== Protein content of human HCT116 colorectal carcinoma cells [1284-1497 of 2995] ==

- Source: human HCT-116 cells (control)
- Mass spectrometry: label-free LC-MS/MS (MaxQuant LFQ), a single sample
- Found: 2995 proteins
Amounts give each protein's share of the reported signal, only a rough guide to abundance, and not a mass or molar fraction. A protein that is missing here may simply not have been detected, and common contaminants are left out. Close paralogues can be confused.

1284. NPC2 – NPC intracellular cholesterol transporter 2 [P61916]: 68 ppm
1285. HMGCS1/HMGCS2 – Hydroxymethylglutaryl-CoA synthase, cytoplasmic [Q01581]: 68 ppm
1286. DRG1 – Developmentally-regulated GTP-binding protein 1 [Q9Y295]: 67 ppm
1287. COPS2 – COP9 signalosome complex subunit 2 [P61201]: 67 ppm
1288. RIOX2 – Ribosomal oxygenase 2 [Q8IUF8]: 67 ppm
1289. RFC2 – Replication factor C subunit 2 [P35250]: 67 ppm
1290. KPNA6/KPNA5 – Importin subunit alpha-7 [O60684]: 67 ppm
1291. DNPEP – Aspartyl aminopeptidase [Q9ULA0]: 67 ppm
1292. NLN – Neurolysin, mitochondrial [Q9BYT8]: 67 ppm
1293. MARCKS – Myristoylated alanine-rich C-kinase substrate [P29966]: 66 ppm
1294. UBE2C – Ubiquitin-conjugating enzyme E2 C [O00762]: 66 ppm
1295. FAF2 – FAS-associated factor 2 [Q96CS3]: 66 ppm
1296. DNAJA2 – DnaJ homolog subfamily A member 2 [O60884]: 66 ppm
1297. FAM50A/FAM50B – Protein FAM50A [Q14320]: 66 ppm
1298. TRAPPC3 – Trafficking protein particle complex subunit 3 [O43617]: 65 ppm
1299. NOMO2/NOMO3/NOMO1 – BOS complex subunit NOMO2 [Q5JPE7]: 65 ppm
1300. TOR1AIP1 – Torsin-1A-interacting protein 1 [Q5JTV8]: 65 ppm
1301. RBM12 – RNA-binding protein 12 [Q9NTZ6]: 65 ppm
1302. IDH3B – Isocitrate dehydrogenase [NAD] subunit beta, mitochondrial [O43837]: 65 ppm
1303. TICAM2/TMED7 – TIR domain-containing adapter molecule 2 [Q86XR7]: 65 ppm
1304. UBE2T – Ubiquitin-conjugating enzyme E2 T [Q9NPD8]: 65 ppm
1305. TK1 – Thymidine kinase, cytosolic [P04183]: 65 ppm
1306. TSR1 – Pre-rRNA-processing protein TSR1 homolog [Q2NL82]: 65 ppm
1307. DLAT – Dihydrolipoyllysine-residue acetyltransferase component of pyruvate dehydrogenase complex, mitochondrial [P10515]: 65 ppm
1308. PUS7 – Pseudouridylate synthase 7 homolog [Q96PZ0]: 64 ppm
1309. PDHA1/PDHA2 – Pyruvate dehydrogenase E1 component subunit alpha, somatic form, mitochondrial [P08559]: 64 ppm
1310. PFDN1 – Prefoldin subunit 1 [O60925]: 64 ppm
1311. PIN1/PIN1P1 – Peptidyl-prolyl cis-trans isomerase NIMA-interacting 1 [Q13526]: 64 ppm
1312. GTF2F2 – General transcription factor IIF subunit 2 [P13984]: 64 ppm
1313. PABPN1/BCL2L2 – Polyadenylate-binding protein 2 [Q86U42]: 64 ppm
1314. NAPA/NAPB – Alpha-soluble NSF attachment protein [P54920]: 64 ppm
1315. STAT3 – Signal transducer and activator of transcription 3 [P40763]: 64 ppm
1316. TIMM44 – Mitochondrial import inner membrane translocase subunit TIM44 [O43615]: 64 ppm
1317. NSA2 – Ribosome biogenesis protein NSA2 homolog [O95478]: 64 ppm
1318. TRMT10C – tRNA methyltransferase 10 homolog C [Q7L0Y3]: 64 ppm
1319. TUBA4A – Tubulin alpha-4A chain [P68366]: 64 ppm
1320. UCHL5 – Ubiquitin carboxyl-terminal hydrolase isozyme L5 [Q9Y5K5]: 63 ppm
1321. LMAN2 – Vesicular integral-membrane protein VIP36 [Q12907]: 63 ppm
1322. GPS1 – COP9 signalosome complex subunit 1 [Q13098]: 63 ppm
1323. NOP16 – Nucleolar protein 16 [Q9Y3C1]: 63 ppm
1324. DIABLO – Diablo IAP-binding mitochondrial protein [Q9NR28]: 63 ppm
1325. ACADM – Medium-chain specific acyl-CoA dehydrogenase, mitochondrial [P11310]: 63 ppm
1326. SART1 – U4/U6.U5 tri-snRNP-associated protein 1 [O43290]: 63 ppm
1327. CRK – Adapter molecule crk [P46108]: 63 ppm
1328. NRDC – Nardilysin [O43847]: 63 ppm
1329. AP1G1 – AP-1 complex subunit gamma-1 [O43747]: 63 ppm
1330. ACTL6A/ACTL6B – Actin-like protein 6A [O96019]: 62 ppm
1331. OCIAD1 – OCIA domain-containing protein 1 [Q9NX40]: 62 ppm
1332. RNF40 – E3 ubiquitin-protein ligase BRE1B [O75150]: 62 ppm
1333. XPO5 – Exportin-5 [Q9HAV4]: 62 ppm
1334. HGS – Hepatocyte growth factor-regulated tyrosine kinase substrate [O14964]: 62 ppm
1335. VPS16 – Vacuolar protein sorting-associated protein 16 homolog [Q9H269]: 62 ppm
1336. ADI1 – Acireductone dioxygenase [Q9BV57]: 62 ppm
1337. SERPINB5 – Serpin B5 [P36952]: 62 ppm
1338. MSH2 – DNA mismatch repair protein Msh2 [P43246]: 61 ppm
1339. SCAMP3 – Secretory carrier-associated membrane protein 3 [O14828]: 61 ppm
1340. PRKAR2A/PRKAR2B – cAMP-dependent protein kinase type II-alpha regulatory subunit [P13861]: 61 ppm
1341. GNAI3/GNAO1/GNAT1/… – Guanine nucleotide-binding protein G(i) subunit alpha-3 [P08754]: 61 ppm
1342. RRP1 – Ribosomal RNA processing protein 1 homolog A [P56182]: 61 ppm
1343. CA2 – Carbonic anhydrase 2 [P00918]: 61 ppm
1344. PARP4 – Protein mono-ADP-ribosyltransferase PARP4 [Q9UKK3]: 60 ppm
1345. LARP1/LARP1B – La-related protein 1 [Q6PKG0]: 60 ppm
1346. VPS26A – Vacuolar protein sorting-associated protein 26A [O75436]: 60 ppm
1347. CCDC47 – PAT complex subunit CCDC47 [Q96A33]: 60 ppm
1348. CTBP1 – C-terminal-binding protein 1 [Q13363]: 60 ppm
1349. TBCB – Tubulin-folding cofactor B [Q99426]: 60 ppm
1350. DDX23 – Probable ATP-dependent RNA helicase DDX23 [Q9BUQ8]: 60 ppm
1351. GCSH – Glycine cleavage system H protein, mitochondrial [P23434]: 60 ppm
1352. MPST – 3-mercaptopyruvate sulfurtransferase [P25325]: 60 ppm
1353. TNPO3 – Transportin-3 [Q9Y5L0]: 59 ppm
1354. LRPAP1 – Alpha-2-macroglobulin receptor-associated protein [P30533]: 59 ppm
1355. NUDT19 – Acyl-coenzyme A diphosphatase NUDT19 [A8MXV4]: 59 ppm
1356. UGP2 – UTP--glucose-1-phosphate uridylyltransferase [Q16851]: 59 ppm
1357. MRPS18B – Small ribosomal subunit protein mS40 [Q9Y676]: 59 ppm
1358. STT3A – Dolichyl-diphosphooligosaccharide--protein glycosyltransferase subunit STT3A [P46977]: 59 ppm
1359. PNPO – Pyridoxine-5'-phosphate oxidase [Q9NVS9]: 59 ppm
1360. ATP1B1 – Sodium/potassium-transporting ATPase subunit beta-1 [P05026]: 59 ppm
1361. GATD3 – Glutamine amidotransferase-like class 1 domain-containing protein 3, mitochondrial [P0DPI2]: 59 ppm
1362. MBNL1/MBNL3 – Muscleblind-like protein 1 [Q9NR56]: 59 ppm
1363. UBLCP1 – Ubiquitin-like domain-containing CTD phosphatase 1 [Q8WVY7]: 59 ppm
1364. PMPCB – Mitochondrial-processing peptidase subunit beta [O75439]: 58 ppm
1365. EMD – Emerin [P50402]: 58 ppm
1366. HDAC2 – Histone deacetylase 2 [Q92769]: 58 ppm
1367. NUDCD1 – NudC domain-containing protein 1 [Q96RS6]: 58 ppm
1368. CYRIB – CYFIP-related Rac1 interactor B [Q9NUQ9]: 58 ppm
1369. DNAJC3 – DnaJ homolog subfamily C member 3 [Q13217]: 58 ppm
1370. WDR3 – WD repeat-containing protein 3 [Q9UNX4]: 58 ppm
1371. TCERG1 – Transcription elongation regulator 1 [O14776]: 58 ppm
1372. PCNP – PEST proteolytic signal-containing nuclear protein [Q8WW12]: 58 ppm
1373. SMNDC1 – Survival of motor neuron-related-splicing factor 30 [O75940]: 58 ppm
1374. PKP3 – Plakophilin-3 [Q9Y446]: 58 ppm
1375. PPP1R14B/LIMK2 – Protein phosphatase 1 regulatory subunit 14B [Q96C90]: 57 ppm
1376. PIN4 – Peptidyl-prolyl cis-trans isomerase NIMA-interacting 4 [Q9Y237]: 57 ppm
1377. GBF1 – Golgi-specific brefeldin A-resistance guanine nucleotide exchange factor 1 [Q92538]: 57 ppm
1378. AK4 – Adenylate kinase 4, mitochondrial [P27144]: 57 ppm
1379. PARN – Poly(A)-specific ribonuclease PARN [O95453]: 57 ppm
1380. SLC16A3 – Monocarboxylate transporter 4 [O15427]: 57 ppm
1381. GFUS – GDP-L-fucose synthase [Q13630]: 57 ppm
1382. SAMHD1 – Deoxynucleoside triphosphate triphosphohydrolase SAMHD1 [Q9Y3Z3]: 57 ppm
1383. NHP2 – H/ACA ribonucleoprotein complex subunit 2 [Q9NX24]: 57 ppm
1384. SRPK1/SRPK3 – SRSF protein kinase 1 [Q96SB4]: 57 ppm
1385. CRKL – Crk-like protein [P46109]: 57 ppm
1386. ITPA – Inosine triphosphate pyrophosphatase [Q9BY32]: 56 ppm
1387. CPNE1 – Copine-1 [Q99829]: 56 ppm
1388. DNAJC9 – DnaJ homolog subfamily C member 9 [Q8WXX5]: 56 ppm
1389. RBX1 – E3 ubiquitin-protein ligase RBX1 [P62877]: 56 ppm
1390. PPP1R7 – Protein phosphatase 1 regulatory subunit 7 [Q15435]: 56 ppm
1391. AAGAB – Alpha- and gamma-adaptin-binding protein p34 [Q6PD74]: 56 ppm
1392. UBE2D3/UBE2D2 – Ubiquitin-conjugating enzyme E2 D3 [P61077]: 56 ppm
1393. ACAD9 – Complex I assembly factor ACAD9, mitochondrial [Q9H845]: 56 ppm
1394. NUP133 – Nuclear pore complex protein Nup133 [Q8WUM0]: 56 ppm
1395. ARFIP1 – Arfaptin-1 [P53367]: 56 ppm
1396. PDXK – Pyridoxal kinase [O00764]: 55 ppm
1397. DNTTIP2 – Deoxynucleotidyltransferase terminal-interacting protein 2 [Q5QJE6]: 55 ppm
1398. FAM136A – Protein FAM136A [Q96C01]: 55 ppm
1399. SSR1 – Translocon-associated protein subunit alpha [P43307]: 55 ppm
1400. PTGR1 – Prostaglandin reductase 1 [Q14914]: 55 ppm
1401. SDF2L1 – Stromal cell-derived factor 2-like protein 1 [Q9HCN8]: 55 ppm
1402. OXCT1/OXCT2 – Succinyl-CoA:3-ketoacid coenzyme A transferase 1, mitochondrial [P55809]: 55 ppm
1403. PBDC1 – Protein PBDC1 [Q9BVG4]: 55 ppm
1404. PLPBP – Pyridoxal phosphate homeostasis protein [O94903]: 55 ppm
1405. TFAM – Transcription factor A, mitochondrial [Q00059]: 55 ppm
1406. TRIP13 – Pachytene checkpoint protein 2 homolog [Q15645]: 55 ppm
1407. RPF2 – Ribosome production factor 2 homolog [Q9H7B2]: 55 ppm
1408. TOP2A – DNA topoisomerase 2-alpha [P11388]: 55 ppm
1409. VTA1 – Vacuolar protein sorting-associated protein VTA1 homolog [Q9NP79]: 55 ppm
1410. PRPF40A – Pre-mRNA-processing factor 40 homolog A [O75400]: 55 ppm
1411. UFC1 – Ubiquitin-fold modifier-conjugating enzyme 1 [Q9Y3C8]: 55 ppm
1412. DLG1/DLG2 – Disks large homolog 1 [Q12959]: 55 ppm
1413. WDR5 – WD repeat-containing protein 5 [P61964]: 55 ppm
1414. NDUFB9 – NADH dehydrogenase [ubiquinone] 1 beta subcomplex subunit 9 [Q9Y6M9]: 54 ppm
1415. COX17 – Cytochrome c oxidase copper chaperone [Q14061]: 54 ppm
1416. PTRH2 – Peptidyl-tRNA hydrolase 2, mitochondrial [Q9Y3E5]: 54 ppm
1417. LYPLA1 – Acyl-protein thioesterase 1 [O75608]: 54 ppm
1418. UCK2/UCK1 – Uridine-cytidine kinase 2 [Q9BZX2]: 54 ppm
1419. UQCRQ – Cytochrome b-c1 complex subunit 8 [O14949]: 54 ppm
1420. MRPL15 – Large ribosomal subunit protein uL15m [Q9P015]: 54 ppm
1421. TRMT1 – tRNA (guanine(26)-N(2))-dimethyltransferase [Q9NXH9]: 54 ppm
1422. LIN7C/LIN7A/LIN7B – Protein lin-7 homolog C [Q9NUP9]: 54 ppm
1423. CHTOP – Chromatin target of PRMT1 protein [Q9Y3Y2]: 54 ppm
1424. ZC3HAV1 – Zinc finger CCCH-type antiviral protein 1 [Q7Z2W4]: 54 ppm
1425. PLCB3 – 1-phosphatidylinositol 4,5-bisphosphate phosphodiesterase beta-3 [Q01970]: 54 ppm
1426. SDHB – Succinate dehydrogenase [ubiquinone] iron-sulfur subunit, mitochondrial [P21912]: 54 ppm
1427. SRSF11 – Serine/arginine-rich splicing factor 11 [Q05519]: 53 ppm
1428. ACP1 – Low molecular weight phosphotyrosine protein phosphatase [P24666]: 53 ppm
1429. GALE – UDP-glucose 4-epimerase [Q14376]: 53 ppm
1430. CCAR1 – Cell division cycle and apoptosis regulator protein 1 [Q8IX12]: 53 ppm
1431. EXOSC10 – Exosome complex component 10 [Q01780]: 53 ppm
1432. ABCD3 – ATP-binding cassette sub-family D member 3 [P28288]: 53 ppm
1433. CISD1 – CDGSH iron-sulfur domain-containing protein 1 [Q9NZ45]: 53 ppm
1434. HIBCH – 3-hydroxyisobutyryl-CoA hydrolase, mitochondrial [Q6NVY1]: 53 ppm
1435. H1-10 – Histone H1.10 [Q92522]: 53 ppm
1436. SEC22B – Vesicle-trafficking protein SEC22b [O75396]: 53 ppm
1437. COPZ1 – Coatomer subunit zeta-1 [P61923]: 53 ppm
1438. FAM3C – Protein FAM3C [Q92520]: 53 ppm
1439. SKIC8 – Superkiller complex protein 8 [Q9GZS3]: 53 ppm
1440. SUCLG1 – Succinate--CoA ligase [ADP/GDP-forming] subunit alpha, mitochondrial [P53597]: 53 ppm
1441. CBX1 – Chromobox protein homolog 1 [P83916]: 53 ppm
1442. TP53BP1 – TP53-binding protein 1 [Q12888]: 52 ppm
1443. RAE1 – mRNA export factor RAE1 [P78406]: 52 ppm
1444. TIMM8A – Mitochondrial import inner membrane translocase subunit Tim8 A [O60220]: 52 ppm
1445. MRPS23 – Small ribosomal subunit protein mS23 [Q9Y3D9]: 52 ppm
1446. CZIB – CXXC motif containing zinc binding protein [Q9NWV4]: 52 ppm
1447. SNW1 – SNW domain-containing protein 1 [Q13573]: 52 ppm
1448. PDCD11 – Protein RRP5 homolog [Q14690]: 52 ppm
1449. DAP3 – Small ribosomal subunit protein mS29 [P51398]: 52 ppm
1450. HSPBP1 – Hsp70-binding protein 1 [Q9NZL4]: 52 ppm
1451. TBL1XR1 – F-box-like/WD repeat-containing protein TBL1XR1 [Q9BZK7]: 52 ppm
1452. POLDIP2 – Polymerase delta-interacting protein 2 [Q9Y2S7]: 52 ppm
1453. RAB21 – Ras-related protein Rab-21 [Q9UL25]: 52 ppm
1454. DNAJC8 – DnaJ homolog subfamily C member 8 [O75937]: 52 ppm
1455. KRR1 – KRR1 small subunit processome component homolog [Q13601]: 52 ppm
1456. POMP – Proteasome maturation protein [Q9Y244]: 52 ppm
1457. ENO2/ENO3 – Gamma-enolase [P09104]: 52 ppm
1458. FAM162A – Protein FAM162A [Q96A26]: 52 ppm
1459. GRN – Progranulin [P28799]: 51 ppm
1460. ADRM1 – Proteasomal ubiquitin receptor ADRM1 [Q16186]: 51 ppm
1461. SRPRB – Signal recognition particle receptor subunit beta [Q9Y5M8]: 51 ppm
1462. PITHD1 – PITH domain-containing protein 1 [Q9GZP4]: 51 ppm
1463. HSBP1 – Heat shock factor-binding protein 1 [O75506]: 51 ppm
1464. NIFK – MKI67 FHA domain-interacting nucleolar phosphoprotein [Q9BYG3]: 51 ppm
1465. PGP – Glycerol-3-phosphate phosphatase [A6NDG6]: 51 ppm
1466. CTSZ – Cathepsin Z [Q9UBR2]: 51 ppm
1467. TRIP6 – Thyroid receptor-interacting protein 6 [Q15654]: 50 ppm
1468. POR – NADPH--cytochrome P450 reductase [P16435]: 50 ppm
1469. SSR4 – Translocon-associated protein subunit delta [P51571]: 50 ppm
1470. NAE1 – NEDD8-activating enzyme E1 regulatory subunit [Q13564]: 50 ppm
1471. ADNP – Activity-dependent neuroprotector homeobox protein [Q9H2P0]: 50 ppm
1472. DTYMK – Thymidylate kinase [P23919]: 50 ppm
1473. HPCAL1/HPCA – Hippocalcin-like protein 1 [P37235]: 50 ppm
1474. GRSF1 – G-rich sequence factor 1 [Q12849]: 50 ppm
1475. ZFR – Zinc finger RNA-binding protein [Q96KR1]: 50 ppm
1476. UQCR10 – Cytochrome b-c1 complex subunit 9 [Q9UDW1]: 50 ppm
1477. FXR2 – RNA-binding protein FXR2 [P51116]: 50 ppm
1478. CDC20 – Cell division cycle protein 20 homolog [Q12834]: 50 ppm
1479. APOE – Apolipoprotein E [P02649]: 50 ppm
1480. SCFD1 – Sec1 family domain-containing protein 1 [Q8WVM8]: 50 ppm
1481. UBE2Z – Ubiquitin-conjugating enzyme E2 Z [Q9H832]: 50 ppm
1482. NUP37 – Nucleoporin Nup37 [Q8NFH4]: 50 ppm
1483. NIPSNAP1 – Protein NipSnap homolog 1 [Q9BPW8]: 50 ppm
1484. YTHDF3 – YTH domain-containing family protein 3 [Q7Z739]: 49 ppm
1485. PPP1R8 – Nuclear inhibitor of protein phosphatase 1 [Q12972]: 49 ppm
1486. THUMPD1 – THUMP domain-containing protein 1 [Q9NXG2]: 49 ppm
1487. AAMP – Angio-associated migratory cell protein [Q13685]: 49 ppm
1488. SCAMP1 – Secretory carrier-associated membrane protein 1 [O15126]: 49 ppm
1489. NDUFS3 – NADH dehydrogenase [ubiquinone] iron-sulfur protein 3, mitochondrial [O75489]: 49 ppm
1490. BMS1 – Ribosome biogenesis protein BMS1 homolog [Q14692]: 49 ppm
1491. PPFIBP1/PPFIBP2 – Liprin-beta-1 [Q86W92]: 49 ppm
1492. RALB – Ras-related protein Ral-B [P11234]: 49 ppm
1493. NUP107 – Nuclear pore complex protein Nup107 [P57740]: 49 ppm
1494. GBE1 – 1,4-alpha-glucan-branching enzyme [Q04446]: 49 ppm
1495. SF3B6 – Splicing factor 3B subunit 6 [Q9Y3B4]: 49 ppm
1496. M6PR – Cation-dependent mannose-6-phosphate receptor [P20645]: 49 ppm
1497. NIPSNAP2 – Protein NipSnap homolog 2 [O75323]: 49 ppm